Os04g0530600 (Thioredoxin M2, chloroplastic), Oryza sativa

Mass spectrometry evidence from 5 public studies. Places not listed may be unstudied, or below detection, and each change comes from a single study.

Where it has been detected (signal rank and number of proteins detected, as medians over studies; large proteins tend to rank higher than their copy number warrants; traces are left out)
leaf  rank 1800 of 2900 (3 studies, 920 to 4100)
shoot  rank 2400 of 4300 (1 study)
shoot (Oryza sativa with Rhizoctonia solani)  rank 2500 of 4300 (1 study)
seed  rank 3600 of 6000 (1 study)

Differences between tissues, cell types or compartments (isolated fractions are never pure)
seed vs leaf [Oryza sativa]: 2.2-fold higher (n=3)